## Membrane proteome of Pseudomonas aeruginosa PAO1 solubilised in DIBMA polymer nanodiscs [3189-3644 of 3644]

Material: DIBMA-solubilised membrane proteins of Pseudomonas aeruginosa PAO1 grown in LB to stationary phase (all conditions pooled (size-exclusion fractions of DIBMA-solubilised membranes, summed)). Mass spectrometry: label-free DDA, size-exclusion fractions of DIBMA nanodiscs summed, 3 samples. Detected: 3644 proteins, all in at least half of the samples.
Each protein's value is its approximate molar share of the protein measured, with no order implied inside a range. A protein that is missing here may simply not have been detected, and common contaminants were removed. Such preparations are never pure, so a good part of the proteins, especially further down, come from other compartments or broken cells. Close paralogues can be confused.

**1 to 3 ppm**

| Gene or accession | Protein |
| --- | --- |
| arnA | Bifunctional polymyxin resistance protein ArnA |
| aruI | Probable 2-ketoarginine decarboxylase AruI |
| carO | Calcium-regulated OB-fold protein CarO |
| cobB1 | NAD-dependent protein deacylase 1 |
| cobQ | Cobyric acid synthase |
| dauR | Transcriptional regulator DauR |
| dsbD2 | Thiol:disulfide interchange protein DsbD 2 |
| fleR | Response regulator protein FleR |
| impA | Immunomodulating metalloprotease |
| lhpD | Delta(1)-pyrroline-2-carboxylate/Delta(1)-piperideine-2-carboxylate reductase |
| nosR | Regulatory protein NosR |
| oruR | Ornithine utilization regulator |
| PA0043 | hypothetical protein |
| PA0088 |  |
| PA0110 | hypothetical protein |
| PA0116 | hypothetical protein |
| PA0162 | histidine porin OpdC |
| PA0163 | probable transcriptional regulator |
| PA0164 | probable gamma-glutamyltranspeptidase |
| PA0174 | conserved hypothetical protein |
| PA0211 | malonate decarboxylase beta subunit |
| PA0212 | malonate decarboxylase gamma subunit |
| PA0294 | transcriptional regulator AguR |
| PA0343 | hypothetical protein |
| PA0386 | probable oxidase |
| PA0391 | hypothetical protein |
| PA0412 | methyltransferase PilK |
| PA0435 | hypothetical protein |
| PA0505 | hypothetical protein |
| PA0553 | hypothetical protein |
| PA0827 | hypothetical protein |
| PA0850 | hypothetical protein |
| PA0925 | hypothetical protein |
| PA1024 | NADH:quinone reductase |
| PA1052 | conserved hypothetical protein |
| PA1054 |  |
| PA1087 | flagellar hook-associated protein type 3 FlgL |
| PA1093 | hypothetical protein |
| PA1110 | hypothetical protein |
| PA1117 | hypothetical protein |
| PA1130 | rhamnosyltransferase 2 |
| PA1149 | hypothetical protein |
| PA1220 | hypothetical protein |
| PA1227 | hypothetical protein |
| PA1243 | probable sensor/response regulator hybrid |
| PA1283 | probable transcriptional regulator |
| PA1299 | UPF0260 protein PA1299 |
| PA1300 |  |
| PA1335 |  |
| PA1365 | probable siderophore receptor |
| PA1407 | hypothetical protein |
| PA1417 | probable decarboxylase |
| PA1484 | probable transcriptional regulator |
| PA1487 | probable carbohydrate kinase |
| PA1488 | hypothetical protein |
| PA1495 | hypothetical protein |
| PA1522 | hypothetical protein |
| PA1625 | conserved hypothetical protein |
| PA1647 | probable sulfate transporter |
| PA1666 |  |
| PA1707 | regulatory protein PcrH |
| PA1723 | type III export protein PscJ |
| PA1732 | conserved hypothetical protein |
| PA1734 | hypothetical protein |
| PA1759 | probable transcriptional regulator |
| PA1889 | hypothetical protein |
| PA1929 | hypothetical protein |
| PA1961 | probable transcriptional regulator |
| PA2028 | probable transcriptional regulator |
| PA2115 | probable transcriptional regulator |
| PA2161 | hypothetical protein |
| PA2176 | hypothetical protein |
| PA2177 | probable sensor/response regulator hybrid |
| PA2201 | hypothetical protein |
| PA2205 | hypothetical protein |
| PA2262 | probable 2-ketogluconate transporter |
| PA2267 | probable transcriptional regulator |
| PA2277 | ArsR protein |
| PA2316 | probable transcriptional regulator |
| PA2317 | probable oxidoreductase |
| PA2353 | conserved hypothetical protein |
| PA2370 |  |
| PA2400 |  |
| PA2434 | hypothetical protein |
| PA2449 |  |
| PA2475 | probable cytochrome P450 |
| PA2499 | probable deaminase |
| PA2503 | hypothetical protein |
| PA2525 |  |
| PA2526 |  |
| PA2543 | conserved hypothetical protein |
| PA2546 | probable ring-cleaving dioxygenase |
| PA2556 | probable transcriptional regulator |
| PA2588 | probable transcriptional regulator |
| PA2650 | conserved hypothetical protein |
| PA2781 | hypothetical protein |
| PA2825 |  |
| PA2833 | conserved hypothetical protein |
| PA2890 | putative isohexenylglutaconyl-CoA hydratase |
| PA2915 | hypothetical protein |
| PA2918 | probable short-chain dehydrogenase |
| PA2921 | probable transcriptional regulator |
| PA2956 | conserved hypothetical protein |
| PA2974 | probable hydrolase |
| PA3018 | hypothetical protein |
| PA3024 | probable carbohydrate kinase |
| PA3025 | probable FAD-dependent glycerol-3-phosphate dehydrogenase |
| PA3066 | hypothetical protein |
| PA3091 | hypothetical protein |
| PA3197 | hypothetical protein |
| PA3230 | conserved hypothetical protein |
| PA3248 | Uncharacterized protein |
| PA3305 | hypothetical protein |
| PA3306 | hypothetical protein |
| PA3400 | hypothetical protein |
| PA3423 | probable transcriptional regulator |
| PA3454 | probable acyl-CoA thiolase |
| PA3462 | probable sensor/response regulator hybrid |
| PA3506 | probable decarboxylase |
| PA3526 |  |
| PA3757 | Transcriptional regulator of N-Acetylglucosamine catabolism operon |
| PA3778 | probable transcriptional regulator |
| PA3912 | conserved hypothetical protein |
| PA3921 | probable transcriptional regulator |
| PA3932 | probable transcriptional regulator |
| PA3941 | hypothetical protein |
| PA3961 | probable ATP-dependent helicase |
| PA4108 | Cyclic di-GMP phosphodiesterase PA4108 |
| PA4119 | aminoglycoside 3-phosphotransferase type IIb |
| PA4142 | probable secretion protein |
| PA4143 | probable toxin transporter |
| PA4165 | probable transcriptional regulator |
| PA4179 | probable porin |
| PA4182 | hypothetical protein |
| PA4188 | conserved hypothetical protein |
| PA4214 | phenazine biosynthesis protein PhzE |
| PA4281 | exonuclease SbcD |
| PA4330 | probable enoyl-CoA hydratase/isomerase |
| PA4339 | probable phospholipase |
| PA4436 | probable transcriptional regulator |
| PA4523 | hypothetical protein |
| PA4562 | conserved hypothetical protein |
| PA4581 | transcriptional regulator RtcR |
| PA4582 | conserved hypothetical protein |
| PA4598 | Resistance-Nodulation-Cell Division (RND) multidrug efflux transporter MexD |
| PA4622 | probable major facilitator superfamily (MFS) transporter |
| PA4624 | cyclic diguanylate-regulated TPS partner B, CdrB |
| PA4647 | uracil permease |
| PA4674.1 |  |
| PA4794 | hypothetical protein |
| PA4815 | hypothetical protein |
| PA4843 |  |
| PA4987 | probable transcriptional regulator |
| PA5050 | primosomal protein N |
| PA5103 |  |
| PA5149 | conserved hypothetical protein |
| PA5183 | hypothetical protein |
| PA5272 | adenylate cyclase |
| PA5352 | conserved hypothetical protein |
| PA5398 | DgcA, Dimethylglycine catabolism |
| PA5471 |  |
| PA5488 | hypothetical protein |
| PA5533 | hypothetical protein |
| phnW | 2-aminoethylphosphonate--pyruvate transaminase |
| phnX | Phosphonoacetaldehyde hydrolase |
| pqqC | Pyrroloquinoline-quinone synthase |
| pvdT | Pyoverdine export ATP-binding/permease protein PvdT |
| rlmF | Ribosomal RNA large subunit methyltransferase F |
| rluE | Ribosomal large subunit pseudouridine synthase E |
| sotB | Probable sugar efflux transporter |
| tgpA | Protein-glutamine gamma-glutamyltransferase |
| treA | Periplasmic trehalase |
| trpI | HTH-type transcriptional regulator TrpI |
| tse3 | Peptidoglycan muramidase Tse3 |
| tse5 | Toxin protein Tse5 |
| xerD | Tyrosine recombinase XerD |

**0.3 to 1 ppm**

| Id | Name |
| --- | --- |
| alkB1 | Alkane 1-monooxygenase 1 |
| amiB | ATP-dependent protease ATP-binding subunit-like protein AmiB |
| aprA | Serralysin |
| arnT | Undecaprenyl phosphate-alpha-4-amino-4-deoxy-L-arabinose arabinosyl transferase |
| bioD | ATP-dependent dethiobiotin synthetase BioD |
| ccmB | Heme exporter protein B |
| cobM | Precorrin-4 C(11)-methyltransferase |
| cobN | Aerobic cobaltochelatase subunit CobN |
| cobS | Adenosylcobinamide-GDP ribazoletransferase |
| exsA | HTH-type transcriptional regulator ExsA |
| gbcB | Glycine betaine monooxygenase reductase subunit |
| glgE | Alpha-1,4-glucan:maltose-1-phosphate maltosyltransferase |
| gltR | Transcriptional regulatory protein GltR |
| gluQ | Glutamyl-Q tRNA(Asp) synthetase |
| glyA1 | Serine hydroxymethyltransferase 1 |
| kptA | Probable RNA 2'-phosphotransferase |
| metE | 5-methyltetrahydropteroyltriglutamate--homocysteine methyltransferase |
| moaA2 | GTP 3',8-cyclase 2 |
| PA0028 | hypothetical protein |
| PA0030 |  |
| PA0051 | potential phenazine-modifying enzyme |
| PA0057 | hypothetical protein |
| PA0093 |  |
| PA0134 | probable guanine deaminase |
| PA0169 |  |
| PA0233 | probable transcriptional regulator |
| PA0248 | probable transcriptional regulator |
| PA0279 | probable transcriptional regulator |
| PA0310 | hypothetical protein |
| PA0323 | probable binding protein component of ABC transporter |
| PA0334 | probable major facilitator superfamily (MFS) transporter |
| PA0351 | conserved hypothetical protein |
| PA0434 | hypothetical protein |
| PA0470 | Ferrichrome receptor FiuA |
| PA0503 | probable biotin synthesis protein BioC |
| PA0641 | probable bacteriophage protein |
| PA0776 | hypothetical protein |
| PA0787 | hypothetical protein |
| PA0791 | probable transcriptional regulator |
| PA0821 | hypothetical protein |
| PA0879 | probable acyl-CoA dehydrogenase |
| PA1046 | beta-agarase |
| PA1050 | conserved hypothetical protein |
| PA1082 | flagellar basal-body rod protein FlgG |
| PA1086 | flagellar hook-associated protein 1 FlgK |
| PA1105 | flagellar protein FliJ |
| PA1118 | hypothetical protein |
| PA1141 | probable transcriptional regulator |
| PA1184 | probable transcriptional regulator |
| PA1209 | hypothetical protein |
| PA1219 | hypothetical protein |
| PA1221 | hypothetical protein |
| PA1240 | probable enoyl-CoA hydratase/isomerase |
| PA1241 | probable transcriptional regulator |
| PA1260 | ABC transporter periplasmic-binding protein, LhpP |
| PA1264 | probable transcriptional regulator |
| PA1271 | probable tonB-dependent receptor |
| PA1280 | hypothetical protein |
| PA1290 | probable transcriptional regulator |
| PA1303 | signal peptidase |
| PA1328 | probable transcriptional regulator |
| PA1367 | hypothetical protein |
| PA1378 | hypothetical protein |
| PA1379 | probable short-chain dehydrogenase |
| PA1415 | hypothetical protein |
| PA1422 |  |
| PA1441 | putative flagellar hook-length control protein FliK |
| PA1489 | hypothetical protein |
| PA1535 | citronellyl-CoA dehydrogenase |
| PA1591 | hypothetical protein |
| PA1612 | hypothetical protein |
| PA1613 | hypothetical protein |
| PA1627 | probable transcriptional regulator |
| PA1628 | probable 3-hydroxyacyl-CoA dehydrogenase |
| PA1631 | probable acyl-CoA dehydrogenase |
| PA1649 | probable short-chain dehydrogenase |
| PA1651 | probable transporter |
| PA1653 | probable transcriptional regulator |
| PA1667 |  |
| PA1680 | hypothetical protein |
| PA1693 | translocation protein in type III secretion |
| PA1708 | translocator protein PopB |
| PA1716 | Type III secretion outer membrane protein PscC precursor |
| PA1784 | hypothetical protein |
| PA1811 |  |
| PA1836 | probable transcriptional regulator |
| PA1851 | hypothetical protein |
| PA1853 | probable transcriptional regulator |
| PA1858 | streptomycin 3-phosphotransferase |
| PA1875 | probable outer membrane protein precursor |
| PA1878 | hypothetical protein |
| PA1884 | probable transcriptional regulator |
| PA1910 | ferric-mycobactin receptor, FemA |
| PA2006 | probable major facilitator superfamily (MFS) transporter |
| PA2026 | Uncharacterized protein PA2026 |
| PA2032 | probable transcriptional regulator |
| PA2048 | hypothetical protein |
| PA2079 | probable amino acid permease |
| PA2109 | hypothetical protein |
| PA2117 | hypothetical protein |
| PA2144 | glycogen phosphorylase |
| PA2152 | probable trehalose synthase |
| PA2160 | probable glycosyl hydrolase |
| PA2220 | Putative transcriptional regulator |
| PA2269 | conserved hypothetical protein |
| PA2321 |  |
| PA2344 | fructokinase |
| PA2360 | hypothetical protein |
| PA2369 |  |
| PA2380 | hypothetical protein |
| PA2384 | hypothetical protein |
| PA2431 | hypothetical protein |
| PA2450 | hypothetical protein |
| PA2461 | hypothetical protein |
| PA2466 | Ferrioxamine receptor FoxA |
| PA2497 | probable transcriptional regulator |
| PA2538 | hypothetical protein |
| PA2580 | conserved hypothetical protein |
| PA2599 | putative periplasmic aliphatic sulfonate-binding protein |
| PA2603 | probable thiosulfate sulfurtransferase |
| PA2628 | hypothetical protein |
| PA2632 | hypothetical protein |
| PA2660 | hypothetical protein |
| PA2711 | probable periplasmic spermidine/putrescine-binding protein |
| PA2792 | hypothetical protein |
| PA2811 | probable permease of ABC-2 transporter |
| PA2834 | probable transcriptional regulator |
| PA2860 | hypothetical protein |
| PA2874 | hypothetical protein |
| PA2886 | expressed protein with apparent function in citronellol catabolism |
| PA2888 | geranyl-CoA carboxylase, beta-subunit |
| PA2892 | GCase, alpha-subunit (biotin-containing) |
| PA2893 | putative very-long chain acyl-CoA synthetase |
| PA2911 | probable TonB-dependent receptor |
| PA3038 |  |
| PA3055 | hypothetical protein |
| PA3069 | hypothetical protein |
| PA3178 | hypothetical protein |
| PA3198 | conserved hypothetical protein |
| PA3239 | conserved hypothetical protein |
| PA3249 | probable transcriptional regulator |
| PA3272 | probable ATP-dependent DNA helicase |
| PA3315 | probable permease of ABC transporter |
| PA3318 | hypothetical protein |
| PA3355 | hypothetical protein |
| PA3409 |  |
| PA3421 | conserved hypothetical protein |
| PA3429 | probable epoxide hydrolase |
| PA3433 | probable transcriptional regulator |
| PA3467 | probable major facilitator superfamily (MFS) transporter |
| PA3534 | probable oxidoreductase |
| PA3564 | conserved hypothetical protein |
| PA3599 | probable transcriptional regulator |
| PA3681 | hypothetical protein |
| PA3734 | hypothetical protein |
| PA3755 | conserved hypothetical protein |
| PA3851 | hypothetical protein |
| PA3860 | probable AMP-binding enzyme |
| PA3876 | nitrite extrusion protein 2 |
| PA3911 | conserved hypothetical protein |
| PA3923 | hypothetical protein |
| PA3933 |  |
| PA3943 | conserved hypothetical protein |
| PA3969 | conserved hypothetical protein |
| PA4016 | hypothetical protein |
| PA4023 | ethanolamine transporter, Eat |
| PA4041 | hypothetical protein |
| PA4121 | conserved hypothetical protein |
| PA4122 | conserved hypothetical protein |
| PA4145 | probable transcriptional regulator |
| PA4184 | sarcosine oxidation and utilization regulator SouR |
| PA4331 | probable ferredoxin reductase |
| PA4378 |  |
| PA4580 | conserved hypothetical protein |
| PA4590 | protein activator |
| PA4592 | probable outer membrane protein precursor |
| PA4707 |  |
| PA4791 | hypothetical protein |
| PA4798 | UPF0157 protein PA4798 |
| PA4803 | hypothetical protein |
| PA4807 | selenocysteine-specific elongation factor |
| PA4830 | hypothetical protein |
| PA4838 | hypothetical protein |
| PA4869 | hypothetical protein |
| PA4871 | hypothetical protein |
| PA4875 | hypothetical protein |
| PA4886 | probable two-component sensor |
| PA4909 | probable ATP-binding component of ABC transporter |
| PA4975 | NAD(P)H quinone oxidoreductase |
| PA5017 |  |
| PA5057 | poly(3-hydroxyalkanoic acid) depolymerase |
| PA5059 | probable transcriptional regulator |
| PA5147 | A / G specific adenine glycosylase |
| PA5177 | probable hydrolase |
| PA5179 | probable transcriptional regulator |
| PA5181 | probable oxidoreductase |
| PA5211 | conserved hypothetical protein |
| PA5216 | probable permease of ABC iron transporter |
| PA5228 | conserved hypothetical protein |
| PA5293 | probable transcriptional regulator |
| PA5310 | conserved hypothetical protein |
| PA5356 | transcriptional regulator GlcC |
| PA5397 | hypothetical protein |
| PA5416 | sarcosine oxidase beta subunit |
| PA5418 | sarcosine oxidase alpha subunit |
| PA5434 | tryptophan permease |
| PA5437 | probable transcriptional regulator |
| pbpG | D-alanyl-D-alanine endopeptidase |
| pirA | Ferric enterobactin receptor PirA |
| pqqE | PqqA peptide cyclase |
| recF | DNA replication and repair protein RecF |
| trhO | tRNA uridine(34) hydroxylase |
| wbpZ | D-rhamnosyltransferase WbpZ |
| xerC | Tyrosine recombinase XerC |
| ydiU | Protein nucleotidyltransferase YdiU |

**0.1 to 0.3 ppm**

| Id | Description |
| --- | --- |
| bphP | Bacteriophytochrome |
| cbiD | Cobalt-precorrin-5B C(1)-methyltransferase |
| cobB | Hydrogenobyrinate a,c-diamide synthase |
| PA0040 | conserved hypothetical protein |
| PA0150 | anti-sigma factor |
| PA0528 | probable transcriptional regulator |
| PA0564 | probable transcriptional regulator |
| PA0755 | cis-aconitate porin OpdH |
| PA0810 | probable haloacid dehalogenase |
| PA0995 | methylated-DNA--protein-cysteine methyltransferase |
| PA1017 | pimeloyl-CoA synthetase |
| PA1051 | probable transporter |
| PA1223 | probable transcriptional regulator |
| PA1296 | probable 2-hydroxyacid dehydrogenase |
| PA1410 | probable periplasmic spermidine/putrescine-binding protein |
| PA1572 | conserved hypothetical protein |
| PA1738 | probable transcriptional regulator |
| PA1788 | hypothetical protein |
| PA1893 | hypothetical protein |
| PA1939 | hypothetical protein |
| PA2035 | probable decarboxylase |
| PA2056 | probable transcriptional regulator |
| PA2224 | hypothetical protein |
| PA2462 | hypothetical protein |
| PA2531 | probable aminotransferase |
| PA2691 | conserved hypothetical protein |
| PA2724 | hypothetical protein |
| PA2839 | conserved hypothetical protein |
| PA2842 | hypothetical protein |
| PA2899 | atypical virulence-related response regulator AtvR |
| PA3089 | hypothetical protein |
| PA3094 | probable transcriptional regulator |
| PA3210 | potassium uptake protein TrkH |
| PA3398 | probable transcriptional regulator |
| PA3401 | hypothetical protein |
| PA3464 | hypothetical protein |
| PA3498 | probable oxidoreductase |
| PA3598 | conserved hypothetical protein |
| PA3683 | conserved hypothetical protein |
| PA3957 | probable short-chain dehydrogenase |
| PA4027 | hypothetical protein |
| PA4123 | 5-carboxy-2-hydroxymuconate semialdehyde dehydrogenase |
| PA4174 | probable transcriptional regulator |
| PA4710 | Heme/Hemoglobin uptake outer membrane receptor PhuR precursor |
| PA4873 | probable heat-shock protein |
| PA4902 | probable transcriptional regulator |
| PA4986 | probable oxidoreductase |
| PA5020 | probable acyl-CoA dehydrogenase |
| PA5093 | probable histidine/phenylalanine ammonia-lyase |
| PA5145 | hypothetical protein |
| PA5283 | probable transcriptional regulator |
| pfeS | Sensor protein PfeS |
| piuA | Probable TonB-dependent siderophore receptor PiuA |
| pobA | p-hydroxybenzoate hydroxylase |
| queG | Epoxyqueuosine reductase |
| rtcA | RNA 3'-terminal phosphate cyclase |
| vgrG1b | Type VI secretion system spike protein VgrG1b |
| vgrG1c | Type VI secretion system spike protein VgrG1c |

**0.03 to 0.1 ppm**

| Gene or accession | Name |
| --- | --- |
| PA0556 | hypothetical protein |
| PA1418 | probable sodium:solute symport protein |
| PA1605 | hypothetical protein |
| PA1686 | DNA-3-methyladenine glycosidase II |
| PA4660 | deoxyribodipyrimidine photolyase |
| PA5396 | hypothetical protein |

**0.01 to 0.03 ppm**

| Gene | Description |
| --- | --- |
| glgB | 1,4-alpha-glucan branching enzyme GlgB |